== Mus musculus Trio – Triple functional domain protein ==

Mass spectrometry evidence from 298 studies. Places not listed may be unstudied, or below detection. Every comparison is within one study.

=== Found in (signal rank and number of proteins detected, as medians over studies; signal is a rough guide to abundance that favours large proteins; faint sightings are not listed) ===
  cortical neurons (Mus musculus with West Nile virus) [#240 of 4800 (1 study)]
  embryo head [#330 of 7400 (1 study)]
  thalamus [#590 of 8800 (1 study)]
  prefrontal cortex [#530 of 5600 (4 studies, 420 to 810)]
  B16-F10 cells [#710 of 7400 (1 study)]
  Hepa 1-6 cells [#870 of 7800 (1 study)]
  medial prefrontal cortex [#660 of 2400 (1 study)]
  fibroblasts [#1200 of 7900 (1 study)]
  cultured hippocampal neurons [#910 of 4400 (1 study)]
  frontal cortex [#1000 of 5400 (2 studies)]
  mixed forebrain culture [#840 of 3300 (1 study)]
  hippocampal neurons [#1300 of 7300 (2 studies, 860 to 1700)]
  brain [#1100 of 5000 (43 studies, middle half 530 to 1900)]
  cortico-hippocampal neurons [#1000 of 3800 (1 study)]
  epididymal white adipose tissue [#1400 of 6700 (2 studies, 1300 to 1500)]
  ML-1 cells [#1400 of 7000 (1 study)]
  striatum [#1300 of 5400 (8 studies, middle half 1100 to 1800)]
  hippocampus [#1200 of 4300 (41 studies, middle half 920 to 1700)]
  primary neurons [#1800 of 9200 (1 study)]
  NSC-34 cells [#1500 of 6300 (1 study)]
  circle of Willis [#1200 of 4000 (1 study)]
  cortical astrocytes [#1600 of 6500 (1 study)]
  cerebral cortex [#1400 of 4800 (14 studies, middle half 670 to 1800)]
  dentate gyrus [#1400 of 4700 (1 study)]
  MH22a cells [#1600 of 6300 (1 study)]
  cortical GFP-negative cells [#1400 of 4700 (1 study)]
  podocytes [#1800 of 7400 (1 study)]
  cortical neurons [#1400 of 4900 (9 studies, middle half 560 to 1600)]
  embryonic cerebral cortex [#1600 of 6200 (2 studies, 600 to 2700)]
  Purkinje cells [#1100 of 2600 (1 study)]
  dorsal root ganglion [#1900 of 7900 (3 studies, 1800 to 3600)]
  cerebellum [#1400 of 3600 (9 studies, middle half 900 to 1600)]
  LLC cells [#1700 of 5500 (1 study)]
  B16 cells [#1700 of 5600 (1 study)]
  neocortex [#1700 of 5100 (1 study)]
  primary myoblasts [#1500 of 4100 (1 study)]
  olfactory bulb [#1500 of 3600 (3 studies, 1300 to 1800)]
  cortical cultures [#1600 of 4200 (1 study)]
  forebrain [#2200 of 7600 (1 study)]
  hippocampal slice culture [#1100 of 1800 (1 study)]
  spinal cord [#1500 of 3300 (3 studies, 370 to 1500)]
  brainstem [#1800 of 5000 (2 studies, 1300 to 2300)]
  nucleus accumbens [#1900 of 5400 (1 study)]
  bone marrow monocytes [#1700 of 4100 (1 study)]
  embryonic fibroblasts [#2100 of 6500 (17 studies, middle half 1300 to 3000)]
  lung fibroblasts [#2200 of 7100 (1 study)]
  lymph node fibroblastic reticular cells [#1400 of 2800 (1 study)]
  cortical cultures (Mus musculus with Human alphaherpesvirus 1) [#1700 of 4100 (1 study)]
  hypothalamus [#2100 of 6000 (7 studies, 1000 to 3500)]
  glomeruli [#2800 of 9700 (1 study)]
  C2C12 myotubes [#2000 of 5300 (2 studies, 2000 to 2100)]
  cortex [#2100 of 5400 (2 studies, 1000 to 3100)]
  skin fibroblasts [#2100 of 5400 (1 study)]
  LM3 cells [#2200 of 5800 (1 study)]
  hippocampal CA pyramidal cell layer [#1900 of 3800 (1 study)]
  bone marrow-derived macrophages [#2500 of 6300 (5 studies, 1300 to 4500)]
  N9 microglia [#2600 of 6300 (1 study)]
  spinal cord stem cell cultures [#2300 of 4900 (1 study)]
  ventral tegmental area [#1900 of 3200 (1 study)]
  MIN6 cells [#3000 of 8300 (1 study)]
  Pfa1 cells [#2100 of 4100 (1 study)]
  tenocytes [#2600 of 6200 (1 study)]
  neural progenitor cells [#1600 of 2400 (1 study)]
  pericytes [#2400 of 5000 (1 study)]
  NIH-3T3 cells [#2600 of 5700 (5 studies, 1600 to 3000)]
  forebrain excitatory neurons [#2400 of 4700 (1 study)]
  thoracic aorta [#3100 of 7900 (1 study)]
  iKras PDAC cells [#2500 of 5100 (1 study)]
  dentate gyrus granule cell layer [#2200 of 3700 (1 study)]
  diaphragm [#2800 of 6100 (1 study)]
  mammary tumor cells [#1900 of 2700 (1 study)]
  heart left ventricle [#2600 of 5000 (1 study)]
  colon epithelial cells [#3100 of 6800 (3 studies, 1800 to 3400)]
  midbrain [#2700 of 5100 (1 study)]
  spinal cord neural stem cells [#2800 of 5400 (1 study)]
  C2C12 cells [#3000 of 6100 (2 studies, 2100 to 3900)]
  mIMCD-3 cells [#2800 of 5100 (2 studies)]
  retina [#3300 of 6700 (4 studies, 1300 to 5200)]
  bone marrow inflammatory monocytes [#3300 of 6700 (1 study)]
  inhibitory forebrain neurons [#2500 of 3800 (1 study)]
  right ventricle [#2900 of 5100 (1 study)]
  somites [#3600 of 7500 (1 study)]
  bEnd.3 cells [#3000 of 5300 (2 studies, 2800 to 3200)]
  sciatic nerve [#3400 of 6700 (4 studies, 2100 to 4300)]
  colon [#4000 of 8700 (2 studies, 2500 to 5500)]
  anterior presomitic mesoderm [#3700 of 7500 (1 study)]
  heart [#3000 of 4900 (3 studies, 1500 to 3400)]
  left ventricle [#3000 of 4900 (1 study)]
  neural retina [#3400 of 6200 (2 studies, 3000 to 3700)]
  hepatoma cells [#4000 of 8600 (1 study)]
  BV-2 cells [#3800 of 7100 (2 studies, 2800 to 4700)]
  head [#3400 of 5800 (1 study)]
  gastruloids [#3400 of 5500 (1 study)]
  embryo [#3400 of 5700 (1 study)]
  E0771 cells [#3600 of 6000 (1 study)]
  posterior presomitic mesoderm [#4000 of 7400 (1 study)]
  right atrium [#3400 of 5500 (1 study)]
  lung [#4300 of 8400 (5 studies, 3400 to 5300)]
  left atrium [#3500 of 5500 (1 study)]
  pancreatic islets [#4400 of 8500 (2 studies, 4000 to 4800)]
  mast cells [#3900 of 6600 (1 study)]
  testis [#4400 of 8400 (3 studies, 2000 to 4800)]
  subcutaneous adipose tissue [#4500 of 8700 (1 study)]
  visceral adipose tissue [#4600 of 8700 (1 study)]
  kidney glomerulus [#4800 of 8800 (1 study)]
  mini-oocytes [#4000 of 6000 (1 study)]
  liver sinusoidal endothelial cells [#4100 of 6500 (1 study)]
  ovary [#4300 of 6900 (2 studies, 3200 to 5300)]
  skeletal muscle [#4500 of 7500 (2 studies, 4200 to 4900)]
  spinal cord macrophages [#4800 of 8400 (1 study)]
  microglia [#4500 of 7400 (1 study)]
  brain endothelial cells [#4200 of 6400 (2 studies, 3500 to 5000)]
  J774A.1 cells [#4100 of 5900 (1 study)]
  brown adipose tissue [#4500 of 7000 (2 studies, 4000 to 4900)]
  gonadal white adipocytes [#4800 of 7600 (1 study)]
  muscle stem cells [#4600 of 6900 (1 study)]
  blood progenitor cells [#5100 of 8300 (1 study)]
  pancreatic cancer cells [#4800 of 7100 (1 study)]
  spermatogonia [#5000 of 7300 (1 study)]
  IMG microglial cells [#5700 of 8100 (1 study)]

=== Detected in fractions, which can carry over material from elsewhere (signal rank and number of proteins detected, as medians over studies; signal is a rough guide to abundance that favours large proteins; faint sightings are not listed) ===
  brain, membranes [#170 of 3900 (3 studies, 150 to 220)]
  cerebral cortex, synaptoneurosomes [#270 of 8600 (1 study)]
  brain, synaptic vesicles [#490 of 3100 (1 study)]
  hippocampus, FACS-sorted mossy fiber synaptosomes [#470 of 2400 (1 study)]
  cerebral cortex, synaptosomes [#990 of 6400 (2 studies, 400 to 1600)]
  brain, synaptoneurosomes [#850 of 4300 (1 study)]
  hippocampus, synaptosomes [#1100 of 6400 (2 studies, 420 to 1700)]
  dermal microvascular endothelial cells, extracellular vesicles [#780 of 3300 (1 study)]
  spinal cord, insoluble fraction [#840 of 3800 (1 study)]
  synaptosomes [#820 of 3000 (1 study)]
  cerebellum, synaptic membranes [#880 of 3000 (1 study)]
  hippocampus, cytosol [#1500 of 7800 (1 study)]
  primary myoblasts, cytoplasm [#1100 of 3800 (1 study)]
  cerebral cortex, cytosol [#1700 of 8200 (1 study)]
  striatum, synaptosomes [#1700 of 7800 (1 study)]

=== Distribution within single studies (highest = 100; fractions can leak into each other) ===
  brain 100, kidney 22, liver 17
  brain 100, kidney 27, liver 27
  brain 100, lung 22, spleen 18, subcutaneous white adipose tissue 16, down to gonadal adipose tissue 13
  paw skin 100, dorsal spinal cord 59, dorsal root ganglion 47, sciatic nerve 40

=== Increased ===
  B cells purified from lymph nodes of adult C57BL/6 mice; anti-CD40 + IL-4 (40 h) vs naive: 26x (n=3)
  B cells purified from lymph nodes of adult C57BL/6 mice; anti-IgM + anti-CD40 (40 h) vs naive: 25x (n=3)
  B cells purified from lymph nodes of adult C57BL/6 mice; anti-IgM + anti-CD40 + IL-4 (40 h) vs naive: 15x (n=3)
  B cells purified from lymph nodes of adult C57BL/6 mice; anti-IgM + IL-4 (40 h) vs naive: 35x (n=3)
  mouse embryonic stem cells (E14TG2a) differentiated towards epiblast-like cells; 48 h of epiblast-like cell induction vs untreated: 13x (n=4)
  mouse embryonic stem cells (E14TG2a) differentiated towards epiblast-like cells; 72 h of epiblast-like cell induction vs untreated: 32x (n=4)
  mouse embryonic stem cell-derived gastruloids; 48 h vs 0 h: 2.1x (n=3)
  mouse embryonic stem cell-derived gastruloids; 72 h vs 0 h: 2x (n=3)
  mouse embryonic stem cell-derived gastruloids; 96 h vs 0 h: 3.1x (n=3)
  mouse embryonic stem cell-derived gastruloids; 120 h vs 0 h: 2.7x (n=3)
  Hoxb8-derived mouse macrophages; Borcs7 knockout vs vector control: 1.6x (n=8)
  mouse kidney medullary (KM) cells; ethanol vs untreated, in wild-type cells: 3.3x (n=3)
  decellularized and ECM-enriched liver of C57BL/6 mice; MC38 liver metastases vs intact liver: 25x (n=4)
  neocortex lysate of CD-1 mice; E15.5 vs E14: 2.3x (n=3)
  oocytes isolated from mouse ovaries; postnatal day 5 vs day 2: 2.5x (n=6)
  primary hepatocytes isolated from liver of adult male C57BL/6NTac mice and 2D-cultured vs liver of adult male C57BL/6NTac mice; 24 h 2D culture of primary hepatocytes vs whole liver: quantified only in Cultured 24 h (n=8)
  sorted male germ cells from mouse testis; zygotene vs leptotene spermatocytes: quantified only in Zygotene (n=3)

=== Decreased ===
  B cells purified from lymph nodes of adult C57BL/6 mice; anti-CD40 (40 h) vs naive: quantified only in naive (n=3)
  C2C12 mouse myoblast cells; Zbed6 knockout vs wild type: 1.9x
  C2C12 mouse myoblast cell lysates; Igf2 GGCT motif deletion vs wild type: 2x
  C2C12 mouse myotubes; sorafenib vs DMSO: 5.5x (n=3)
  decellularized extracellular matrix of colon from mice; DSS colitis day 80 vs healthy: 1.8x (n=5)
  muscle stem cells from geriatric mice, cultured for 72 h vs muscle stem cells from young mice, cultured for 72 h; geriatric vs young, both with control GFP adenovirus: 3.8x (n=3)
  mouse embryonic fibroblasts and early iPSC colonies during reprogramming with Yamanaka factors; CYLD-deficient vs wild-type, day 4 of reprogramming: 1.5x (n=3)
  immortalized mouse embryonic fibroblasts; Clpp knockout vs control, both with non-targeting siRNA: 1.6x (n=3)
  immortalized mouse embryonic fibroblasts; Clpp knockout plus Lonp1 knockdown vs control: 1.6x (n=3)
  matrix vesicles isolated from extracellular matrix of MC3T3-E1 mouse osteoblast cultures; day 21 vs day 7 of osteogenic differentiation: 1.6x (n=3)
  mouse embryonic fibroblast (MEF) cells; osmotic stress (sucrose 450 mosm/L, 24 h) vs control medium, both mock transfected: 1.7x (n=5)
  CD11b-positive microglia isolated from cerebrum of mice; APP NL-G-F knock-in vs wild type, 12 months old: 1.6x (n=3)
  sorted male germ cells from mouse testis; round spermatids vs late diplotene spermatocytes: 2.4x (n=3)
  in vitro-expanded IL-17-producing γδ T cells from mouse lymph nodes; IL-1β and IL-23 (psoriatic) vs IL-7 alone (homeostatic): 1.7x (n=12)

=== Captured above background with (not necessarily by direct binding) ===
  biotin-labeled proteins enriched from mouse cerebellum after in vivo photo-proximity labeling with GRID2 nanobody Nb381-DBF and labeling reagent 2; light irradiation (100 mA) vs no light: 2.1x (n=2)
  biotin-labeled proteins enriched from mouse cerebellum after in vivo photo-proximity labeling with GRID2 nanobody Nb381-DBF and labeling reagent 2; light irradiation (50 mA) vs 0 mA: 2.4x (n=2)
  biotin-labeled proteins enriched from mouse cerebellum after in vivo photo-proximity labeling with labeling reagent 2; Nb381-DBF (GRID2-targeted) vs MBF-COOH photosensitizer: 2.4x (n=2)
  streptavidin pull-downs from L3-L5 dorsal root ganglia of adult mice fed biotin water; Advillin-Cre TurboID vs Cre-negative control, both given biotin water: quantified only in TurboID neurons (n=8)
  anti-HDAC6 pull-downs from mouse fibroblast cells; HDAC6 pull-down in wild-type vs HDAC6 knockout cells, both infected with influenza A virus: 11x (n=3)
  biotinylated proteins captured from hippocampal CA1 pyramidal neurons of mice; Homer1 intrabody-TurboID vs control TurboID: 5.4x (n=4)
  streptavidin pull-downs of biotinylated proteins from mouse im-PSC-C2 pancreatic fibroblasts; BirA*-LPP proximity labelling vs BirA* alone: quantified only in LPP bait (n=3)
  streptavidin pull-downs of biotinylated proteins from mouse im-PSC-C2 pancreatic fibroblasts; BirA*-TRIP6 proximity labelling vs BirA* alone: quantified only in TRIP6 bait (n=3)
  streptavidin pull-downs from somatosensory cortex of Sim1-Cre mice (layer 5 PT neurons); PSD-targeted TurboID vs no TurboID: 2.7x (n=2)

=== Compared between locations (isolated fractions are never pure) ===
  Mus musculus; brain capillary fraction vs whole brain lysate: 2.1x higher (n=4)
  Mus musculus; isolated brain endothelial cells vs full brain tissue: 8.2x lower (n=4)
  Mus musculus; kidney vs brain: 4.7x lower (n=2)
  Mus musculus; kidney vs brain: 3.7x lower (n=2)
  Mus musculus; liver vs brain: 6x lower (n=2)
  Mus musculus; liver vs brain: 3.7x lower (n=2)

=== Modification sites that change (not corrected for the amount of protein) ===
  S1779 phosphorylation (Q0KL02): cultured hippocampal neurons from mouse embryos (DIV21); high KCl (56 mM, 5 min) vs low KCl (5.6 mM, 5 min): 2.7x lower (n=4)
  S1779 phosphorylation (Q0KL02): quiescent primary lung fibroblasts from mice, grown to confluence in culture; 32 °C vs 37 °C, both in 350 mOsm/l medium: 1.4x higher (n=2)
  S1779 phosphorylation (Q0KL02): mouse NIH3T3 cell clones stably expressing human Erk1; day 3 vs day 1 after plating, wild-type Erk1: 1.9x lower (n=3)
  S1779 phosphorylation (Q0KL02): mouse NIH3T3 cell clones stably expressing human Erk1; day 3 vs day 1 after plating, Erk1 R84H: 2.1x lower (n=3)
  S1785 phosphorylation (Q0KL02): hippocampus of 4-week-old mice; TrkC D240A;D242A knock-in vs wild type: 1.3x higher (n=4)
  S2420 phosphorylation (Q0KL02): ULK1/ULK2 double knockout mouse embryonic fibroblasts; HBSS starvation (1 h) vs fed DMEM, in ULK1-re-expressing cells: 1.6x lower (n=5)
  S2420 phosphorylation (Q0KL02): cultured hippocampal neurons from mouse embryos (DIV21); high KCl (56 mM, 5 min) vs low KCl (5.6 mM, 5 min): 1.8x lower (n=4)
  S2432 phosphorylation (Q0KL02): cultured hippocampal neurons from mouse embryos (DIV21); high KCl (56 mM, 5 min) vs low KCl (5.6 mM, 5 min): 1.5x higher (n=4)
  S2458 phosphorylation (Q0KL02): mouse 3T3-L1 adipocytes differentiated in culture; insulin (100 nM, 10 min) vs no insulin, in control cells: 7.2x higher (n=6)
  S2458 phosphorylation (Q0KL02): mouse 3T3-L1 adipocytes differentiated in culture; insulin (100 nM, 10 min) vs no insulin, in dexamethasone-treated cells: 9x higher (n=4)
  S2458 phosphorylation (Q0KL02): mouse 3T3-L1 adipocytes differentiated in culture; insulin (100 nM, 10 min) vs no insulin, in antimycin A-treated cells: 3.3x higher (n=4)
  S2458 phosphorylation (Q0KL02): mouse 3T3-L1 adipocytes differentiated in culture; chronic insulin vs untreated, both insulin-stimulated: 2.4x lower (n=4)
  S2458 phosphorylation (Q0KL02): mouse 3T3-L1 adipocytes differentiated in culture; dexamethasone vs untreated, both insulin-stimulated: 1.6x lower (n=4)
  S2458 phosphorylation (Q0KL02): cultured hippocampal neurons from mouse embryos (DIV21); high KCl (56 mM, 5 min) vs low KCl (5.6 mM, 5 min): 1.6x lower (n=4)
  S2458 phosphorylation (Q0KL02): quiescent primary lung fibroblasts from mice, grown to confluence in culture; 450 mOsm/l medium vs 350 mOsm/l control, both at 37 °C: 1.7x lower (n=2)
  S2458 phosphorylation (Q0KL02): quiescent primary lung fibroblasts from mice, grown to confluence in culture; 32 °C vs 37 °C, both in 350 mOsm/l medium: 1.5x lower (n=2)
  S2458 phosphorylation (Q0KL02): mouse NMuMG mammary epithelial cells stably expressing the indicated construct; Fgfr2 lacking exon 18 overexpression vs GFP: 1.8x higher (n=4)
  S2458 and/or S2462 phosphorylation (Q0KL02): 3T3-L1 adipocytes differentiated in culture from fibroblasts; insulin stimulation vs no insulin, both untreated: 4.2x higher (n=4)
  S2462 phosphorylation (Q0KL02): mouse 3T3-L1 adipocytes differentiated in culture; insulin (100 nM, 10 min) vs no insulin, in control cells: 8.9x higher (n=6)
  S2462 phosphorylation (Q0KL02): mouse 3T3-L1 adipocytes differentiated in culture; insulin (100 nM, 10 min) vs no insulin, in dexamethasone-treated cells: 9x higher (n=4)
  S2462 phosphorylation (Q0KL02): mouse 3T3-L1 adipocytes differentiated in culture; insulin (100 nM, 10 min) vs no insulin, in antimycin A-treated cells: 4.6x higher (n=4)
  S2462 phosphorylation (Q0KL02): mouse 3T3-L1 adipocytes differentiated in culture; chronic insulin vs untreated, both insulin-stimulated: 2.4x lower (n=4); this study has 2 more such comparisons
  S2462 phosphorylation (Q0KL02): quiescent primary lung fibroblasts from mice, grown to confluence in culture; 450 mOsm/l medium vs 350 mOsm/l control, both at 37 °C: 1.7x lower (n=2)
  S2462 phosphorylation (Q0KL02): quiescent primary lung fibroblasts from mice, grown to confluence in culture; 32 °C vs 37 °C, both in 350 mOsm/l medium: 1.5x lower (n=2)
  S2462 phosphorylation (Q0KL02): mouse NMuMG mammary epithelial cells stably expressing the indicated construct; Fgfr2 lacking exon 18 overexpression vs GFP: 2.8x higher (n=4)
  S2462 phosphorylation (Q0KL02): mouse NMuMG mammary epithelial cells stably expressing the indicated construct; Fgfr2 lacking exon 18 vs full-length Fgfr2: 2.4x higher (n=4)
  S2496 phosphorylation (Q0KL02): mouse NMuMG mammary epithelial cells stably expressing the indicated construct; Fgfr2 lacking exon 18 overexpression vs GFP: 2.5x higher (n=4)
  S2496 phosphorylation (Q0KL02): mouse NMuMG mammary epithelial cells stably expressing the indicated construct; Fgfr2 lacking exon 18 vs full-length Fgfr2: 2.5x higher (n=4)